Whole-cell proteome of Saccharomyces cerevisiae lacking the Golgi Ca2+/Mn2+ pump Pmr1, compared with wild type

Pmr1 is a P-type ATPase that pumps calcium and manganese into the Golgi and secretory pathway, and it is the yeast's main route for detoxifying manganese. Cells lacking it build up large amounts of manganese, including inside mitochondria, and they fail to respire. Deletion and wild-type cells were grown for 24 h in synthetic glucose medium, which takes the cultures to around the point where glucose runs out, and whole-cell lysates were compared by isobaric-tag proteomics.

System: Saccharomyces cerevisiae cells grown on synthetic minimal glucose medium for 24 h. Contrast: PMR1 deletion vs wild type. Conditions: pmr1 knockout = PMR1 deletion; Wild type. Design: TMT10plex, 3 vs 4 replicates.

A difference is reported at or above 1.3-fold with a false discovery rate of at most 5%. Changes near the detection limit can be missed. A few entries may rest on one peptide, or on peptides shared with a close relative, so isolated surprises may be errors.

Of 2389 proteins compared, 63 were higher and 107 lower in “pmr1 knockout” than in “Wild type”.

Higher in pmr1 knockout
Glutamine synthetase (GLN1) [P32288]: 2.3x, 3/3 agree; Low-affinity glucose transporter HXT3 (HXT3) [P32466]: 2.2x, 3/3 agree; Ceramide very long chain fatty acid hydroxylase SCS7 (SCS7) [Q03529]: 2x, 3/3 agree; Aromatic amino acid aminotransferase 2 (ARO9) [P38840]: 1.7x, 3/3 agree; Delta(7)-sterol 5(6)-desaturase ERG3 (ERG3) [P32353]: 1.6x, 3/3 agree; GTP-binding protein RHO1 (RHO1) [P06780]: 1.6x, 3/3 agree; Methyltransferase OMS1, mitochondrial (OMS1) [Q06668]: 1.6x, 3/3 agree; Small ribosomal subunit protein eS26B (RPS26B) [P39939]: 1.6x, 3/3 agree; Uncharacterized protein YJR154W (YJR154W) [P47181]: 1.6x, 3/3 agree; Cell wall protein ECM33 (ECM33) [P38248]: 1.5x, 3/3 agree; Leu/Val/Ile amino-acid permease (BAP2) [P38084]: 1.5x, 3/3 agree; NADP-specific glutamate dehydrogenase 1 (GDH1) [P07262]: 1.5x, 3/3 agree; Glyoxalase I (GLO1) [P50107]: 1.5x, 3/3 agree; Low molecular weight phosphotyrosine protein phosphatase (LTP1) [P40347]: 1.5x, 3/3 agree; C-22 sterol desaturase ERG5 (ERG5) [P54781]: 1.5x, 3/3 agree; Cell wall synthesis protein KRE9 (KRE9) [P39005]: 1.5x, 3/3 agree; Ammonium transporter MEP2 (MEP2) [P41948]: 1.5x, 3/3 agree; Alpha-1,2 mannosyltransferase KTR1 (KTR1) [P27810]: 1.4x, 3/3 agree; Ribonucleoside-diphosphate reductase small chain 1 (RNR2) [P09938]: 1.4x, 3/3 agree; [PSI+] inducibility protein 3 (PIN3) [Q06449]: 1.4x, 3/3 agree; Transaminated amino acid decarboxylase (ARO10) [Q06408]: 1.4x, 3/3 agree; Ribonucleoside-diphosphate reductase small chain 2 (RNR4) [P49723]: 1.4x, 3/3 agree; Ankyrin repeat-containing protein YCR051W (YCR051W) [P25631]: 1.4x, 3/3 agree.
Dethiobiotin synthetase (BIO4) [P53630]: 1.4x, 3/3 agree; Large ribosomal subunit protein eL24B (RPL24B) [P24000]: 1.4x, 3/3 agree; Probable mannosyltransferase KTR7 (KTR7) [P40504]: 1.4x, 3/3 agree; Pleiotropic ABC efflux transporter of multiple drugs (PDR5) [P33302]: 1.4x, 3/3 agree; Dolichyl-diphosphooligosaccharide--protein glycosyltransferase subunit 1 (OST1) [P41543]: 1.4x, 3/3 agree; Probable family 17 glucosidase SCW10 (SCW10) [Q04951]: 1.4x, 3/3 agree; Glutathione peroxidase-like peroxiredoxin 2 (GPX2) [P38143]: 1.4x, 3/3 agree; Small ribosomal subunit protein eS27A (RPS27A) [P35997]: 1.4x, 3/3 agree; D-2-hydroxyglutarate--pyruvate transhydrogenase DLD3 (DLD3) [P39976]: 1.4x, 3/3 agree; S-adenosylmethionine synthase 1 (SAM1) [P10659]: 1.4x, 3/3 agree; 1,3-beta-glucanosyltransferase GAS1 (GAS1) [P22146]: 1.4x, 3/3 agree; Pyridoxal 5'-phosphate synthase subunit SNZ1 (SNZ1) [Q03148]: 1.4x, 3/3 agree; Hydroxyacylglutathione hydrolase, cytoplasmic isozyme (GLO2) [Q05584]: 1.4x, 3/3 agree; Peptidyl-prolyl cis-trans isomerase (CPR1) [P14832]: 1.4x, 3/3 agree; 4-nitrophenylphosphatase (PHO13) [P19881]: 1.4x, 3/3 agree; ADP-ribosylation factor 1 (ARF1) [P11076]: 1.4x, 3/3 agree; General amino acid permease AGP1 (AGP1) [P25376]: 1.4x, 3/3 agree; Myo-inositol transporter 1 (ITR1) [P30605]: 1.4x, 3/3 agree; Phosphoadenosine phosphosulfate reductase (MET16) [P18408]: 1.4x, 3/3 agree; UBX domain-containing protein 7 (UBX7) [P38349]: 1.4x, 3/3 agree; Ubiquitin carboxyl-terminal hydrolase 1 (UBP1) [P25037]: 1.3x, 3/3 agree; Hexokinase-2 (HXK2) [P04807]: 1.3x, 3/3 agree; Mitochondrial import inner membrane translocase subunit TIM23 (TIM23) [P32897]: 1.3x, 3/3 agree.
DNA-directed RNA polymerase I subunit RPA12 (RPA12) [P32529]: 1.3x, 3/3 agree; Ribosome biogenesis protein YTM1 (YTM1) [Q12024]: 1.3x, 3/3 agree; Biotin synthase, mitochondrial (BIO2) [P32451]: 1.3x, 3/3 agree; Ribosome assembly protein RRB1 (RRB1) [Q04225]: 1.3x, 3/3 agree; GMP synthase [glutamine-hydrolyzing] (GUA1) [P38625]: 1.3x, 3/3 agree; Na(+)/H(+) antiporter (NHA1) [Q99271]: 1.3x, 3/3 agree; Uncharacterized protein YPR063C (YPR063C) [Q12160]: 1.3x, 3/3 agree; Uncharacterized protein YNL208W (YNL208W) [P40159]: 1.3x, 3/3 agree; Mitogen-activated protein kinase SLT2/MPK1 (SLT2) [Q00772]: 1.3x, 3/3 agree; Rhomboid-type serine protease 2 (RBD2) [Q12270]: 1.3x, 3/3 agree; DNA repair protein RAD5 (RAD5) [P32849]: 1.3x, 3/3 agree; Glucose transport transcription regulator RGT1 (RGT1) [P32862]: 1.3x, 3/3 agree; Glycolipid 2-alpha-mannosyltransferase (KRE2) [P27809]: 1.3x, 3/3 agree; Replication factor A protein 3 (RFA3) [P26755]: 1.3x, 3/3 agree; Tricalbin-2 (TCB2) [P48231]: 1.3x, 3/3 agree; Uncharacterized protein YMR295C (YMR295C) [Q03559]: 1.3x, 3/3 agree; Large ribosomal subunit protein eL24A (RPL24A) [P04449]: 1.3x, 3/3 agree.

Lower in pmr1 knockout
Protein SIP18 (SIP18) [P50263]: 3.5x, 3/3 agree; 12 kDa heat shock protein (HSP12) [P22943]: 3x, 3/3 agree; Haze protective factor 1 (HPF1) [Q05164]: 2.8x, 3/3 agree; 30 kDa heat shock protein (HSP30) [P25619]: 2.8x, 3/3 agree; Divalent cation/proton antiporter GDT1 (GDT1) [P38301]: 2.8x, 3/3 agree; Malate synthase 1 (MLS1) [P30952]: 2.8x, 3/3 agree; Protease A inhibitor 3 (PAI3) [P01094]: 2.7x, 3/3 agree; Isocitrate dehydrogenase [NADP] cytoplasmic (IDP2) [P41939]: 2.5x, 3/3 agree; Uncharacterized protein YKL065W-A (YKL065W-A) [Q2V2P2]: 2.5x, 3/3 agree; Fructose-1,6-bisphosphatase (FBP1) [P09201]: 2.4x, 3/3 agree; Catalase T (CTT1) [P06115]: 2.3x, 3/3 agree; Phosphoenolpyruvate carboxykinase (ATP) (PCK1) [P10963]: 2.3x, 3/3 agree; A-agglutinin-binding subunit (AGA2) [P32781]: 2.2x, 3/3 agree; Isocitrate lyase (ICL1) [P28240]: 2.2x, 3/3 agree; Calcium-transporting ATPase 1 (PMR1) [P13586]: 2.1x, 3/3 agree; Cytochrome c oxidase subunit 12, mitochondrial (COX12) [Q01519]: 2.1x, 3/3 agree; Alcohol dehydrogenase 4 (ADH4) [P10127]: 2.1x, 3/3 agree; Cytochrome c oxidase subunit 5A, mitochondrial (COX5A) [P00424]: 2x, 3/3 agree; F(1)-ATPase inhibitor IF(1), mitochondrial (INH1) [P01097]: 2x, 3/3 agree; Protein FMP16, mitochondrial (FMP16) [Q12497]: 2x, 3/3 agree; Carnitine O-acetyltransferase YAT2 (YAT2) [P40017]: 1.9x, 3/3 agree; Protein YRO2 (YRO2) [P38079]: 1.9x, 3/3 agree; Mitochondrial outer membrane protein OM45 (OM45) [P16547]: 1.9x, 3/3 agree; Malate dehydrogenase, cytoplasmic (MDH2) [P22133]: 1.9x, 3/3 agree; Cytochrome c isoform 1 (CYC1) [P00044]: 1.9x, 3/3 agree.
Succinate dehydrogenase [ubiquinone] iron-sulfur subunit, mitochondrial (SDH2) [P21801]: 1.9x, 3/3 agree; Cytochrome c oxidase subunit 7, mitochondrial (COX7) [P10174]: 1.8x, 3/3 agree; Heat shock protein SSA4 (SSA4) [P22202]: 1.8x, 3/3 agree; Cytochrome c oxidase subunit 6, mitochondrial (COX6) [P00427]: 1.8x, 3/3 agree; Acetyl-CoA hydrolase (ACH1) [P32316]: 1.8x, 3/3 agree; Mitochondrial outer membrane protein OM14 (OM14) [P38325]: 1.8x, 3/3 agree; Probable pyridoxal 5'-phosphate synthase subunit SNZ3 (SNZ3) [P43545]: 1.8x, 3/3 agree; Succinate/fumarate mitochondrial transporter (SFC1) [P33303]: 1.7x, 3/3 agree; Uncharacterized protein YNL195C (YNL195C) [P40168]: 1.7x, 3/3 agree; UPF0495 protein YPR010C-A (YPR010C-A) [A5Z2X5]: 1.7x, 3/3 agree; Cytochrome c isoform 2 (CYC7) [P00045]: 1.7x, 3/3 agree; Probable glucose transporter HXT5 (HXT5) [P38695]: 1.7x, 3/3 agree; Respiratory growth induced protein 2 (RGI2) [P40188]: 1.7x, 3/3 agree; Putative mitochondrial carnitine O-acetyltransferase (YAT1) [P80235]: 1.6x, 3/3 agree; 3-isopropylmalate dehydratase (LEU1) [P07264]: 1.6x, 3/3 agree; General transcription and DNA repair factor IIH subunit TFB1 (TFB1) [P32776]: 1.6x, 3/3 agree; Ubiquinone biosynthesis protein COQ9, mitochondrial (COQ9) [Q05779]: 1.6x, 3/3 agree; Mitochondrial phosphate carrier protein 2 (PIC2) [P40035]: 1.6x, 3/3 agree; Meiotic sister chromatid recombination protein 1 (MSC1) [Q03104]: 1.6x, 3/3 agree; Mitochondrial carnitine carrier (CRC1) [Q12289]: 1.6x, 3/3 agree; ATP synthase subunit e, mitochondrial (TIM11) [P81449]: 1.6x, 3/3 agree; Glucan 1,3-beta-glucosidase I/II (EXG1) [P23776]: 1.6x, 3/3 agree; Succinate dehydrogenase [ubiquinone] flavoprotein subunit, mitochondrial (SDH1) [Q00711]: 1.5x, 3/3 agree; Cytochrome c1, heme protein, mitochondrial (CYT1) [P07143]: 1.5x, 3/3 agree; Protein ZPS1 (ZPS1) [Q12512]: 1.5x, 3/3 agree.
Putative pyridoxal reductase (YPR127W) [Q06494]: 1.5x, 3/3 agree; Succinate dehydrogenase [ubiquinone] cytochrome b small subunit, mitochondrial (SDH4) [P37298]: 1.5x, 3/3 agree; Citrate synthase, peroxisomal (CIT2) [P08679]: 1.5x, 3/3 agree; Heat shock protein SSA3 (SSA3) [P09435]: 1.5x, 3/3 agree; 6-phosphogluconate dehydrogenase, decarboxylating 2 (GND2) [P53319]: 1.5x, 3/3 agree; Subtilisin-like protease 3 (YSP3) [P25036]: 1.5x, 3/3 agree; External NADH-ubiquinone oxidoreductase 1, mitochondrial (NDE1) [P40215]: 1.5x, 3/3 agree; Protein HBT1 (HBT1) [Q07653]: 1.5x, 3/3 agree; ATP synthase subunit g, mitochondrial (ATP20) [Q12233]: 1.4x, 3/3 agree; Enolase-related protein 1 (ERR1) [P0CX10]: 1.4x, 3/3 agree; Carnitine O-acetyltransferase, mitochondrial (CAT2) [P32796]: 1.4x, 3/3 agree; Polyamine transporter 3 (TPO3) [Q06451]: 1.4x, 3/3 agree; Transketolase 2 (TKL2) [P33315]: 1.4x, 3/3 agree; Cytochrome b-c1 complex subunit Rieske, mitochondrial (RIP1) [P08067]: 1.4x, 3/3 agree; Cytochrome b-c1 complex subunit 2, mitochondrial (QCR2) [P07257]: 1.4x, 3/3 agree; ATP synthase subunit d, mitochondrial (ATP7) [P30902]: 1.4x, 3/3 agree; Glycogenin-1 (GLG1) [P36143]: 1.4x, 2/2 agree; NADP-specific glutamate dehydrogenase 2 (GDH3) [P39708]: 1.4x, 3/3 agree; Isocitrate dehydrogenase [NAD] subunit 1, mitochondrial (IDH1) [P28834]: 1.4x, 3/3 agree; F(1)-ATPase inhibitor STF1, mitochondrial (STF1) [P01098]: 1.4x, 3/3 agree; Inner kinetochore subunit CHL4 (CHL4) [P38907]: 1.4x, 3/3 agree; Dihydrolipoyllysine-residue succinyltransferase component of 2-oxoglutarate dehydrogenase complex, mitochondrial (KGD2) [P19262]: 1.4x, 3/3 agree; Citrate synthase, mitochondrial (CIT1) [P00890]: 1.4x, 3/3 agree; Aldehyde dehydrogenase [NAD(P)+] 2 (ALD3) [P54114]: 1.4x, 3/3 agree; 2-oxoglutarate dehydrogenase, mitochondrial (KGD1) [P20967]: 1.4x, 3/3 agree.
Trans-aconitate 3-methyltransferase (TMT1) [P32643]: 1.4x, 3/3 agree; Thiol-specific monooxygenase (FMO1) [P38866]: 1.4x, 3/3 agree; ADP,ATP carrier protein 2 (PET9) [P18239]: 1.4x, 3/3 agree; Acetyl-coenzyme A synthetase 1 (ACS1) [Q01574]: 1.4x, 3/3 agree; 6,7-dimethyl-8-ribityllumazine synthase (RIB4) [P50861]: 1.4x, 3/3 agree; Protein PET10 (PET10) [P36139]: 1.4x, 3/3 agree; Inositol-3-phosphate synthase (INO1) [P11986]: 1.4x, 3/3 agree; ATP synthase subunit 4, mitochondrial (ATP4) [P05626]: 1.3x, 3/3 agree; Sporulation protein RMD8 (RMD8) [P43620]: 1.3x, 3/3 agree; Cytochrome c oxidase subunit 26, mitochondrial (COX26) [Q2V2P9]: 1.3x, 3/3 agree; NADH-cytochrome b5 reductase 2 (MCR1) [P36060]: 1.3x, 3/3 agree; Nucleus-vacuole junction protein 1 (NVJ1) [P38881]: 1.3x, 3/3 agree; Restriction of telomere capping protein 3 (RTC3) [P38804]: 1.3x, 3/3 agree; Isocitrate dehydrogenase [NAD] subunit 2, mitochondrial (IDH2) [P28241]: 1.3x, 3/3 agree; Rotenone-insensitive NADH-ubiquinone oxidoreductase, mitochondrial (NDI1) [P32340]: 1.3x, 3/3 agree; Repressible alkaline phosphatase (PHO8) [P11491]: 1.3x, 3/3 agree; Cysteine proteinase 1, mitochondrial (LAP3) [Q01532]: 1.3x, 3/3 agree; Vacuolar serine-type carboxypeptidase ATG42 (ATG42) [P38109]: 1.3x, 3/3 agree; ATP synthase subunit J, mitochondrial (ATP18) [P81450]: 1.3x, 3/3 agree; Succinate dehydrogenase [ubiquinone] cytochrome b subunit, mitochondrial (SDH3) [P33421]: 1.3x, 3/3 agree; Large ribosomal subunit protein bL31m (MRPL36) [P36531]: 1.3x, 3/3 agree; Ribosome biogenesis protein SLX9 (SLX9) [P53251]: 1.3x, 3/3 agree; Barrierpepsin (BAR1) [P12630]: 1.3x, 3/3 agree; Verprolin (VRP1) [P37370]: 1.3x, 3/3 agree; Mitochondrial acidic protein MAM33 (MAM33) [P40513]: 1.3x, 3/3 agree.
Respiratory growth induced protein 1 (RGI1) [P40043]: 1.3x, 3/3 agree; ULP1-interacting protein 4 (UIP4) [Q08926]: 1.3x, 3/3 agree; ATP synthase subunit f, mitochondrial (ATP17) [Q06405]: 1.3x, 3/3 agree; Protein GLC8 (GLC8) [P41818]: 1.3x, 3/3 agree; Glycogen [starch] synthase isoform 1 (GSY1) [P23337]: 1.3x, 3/3 agree; Vacuolar v-SNARE NYV1 (NYV1) [Q12255]: 1.3x, 3/3 agree; Inosine-5'-monophosphate dehydrogenase 2 (IMD2) [P38697]: 1.3x, 3/3 agree.

Many of the proteins lower in the deletion are normally induced when glucose runs out or under stress, such as malate synthase, isocitrate lyase, fructose-1,6-bisphosphatase, PEP carboxykinase, HSP12 and SIP18. Cytochrome c oxidase subunits, cytochrome c and succinate dehydrogenase are also lower. Because the mutant grows more slowly, part of this pattern may reflect a delayed shift to respiration rather than a direct effect of manganese. GDT1, another Golgi manganese and calcium transporter, is also lower, while sterol desaturases (ERG3, ERG5), the ceramide hydroxylase SCS7 and nitrogen-assimilation proteins (GLN1, GDH1, MEP2) are higher.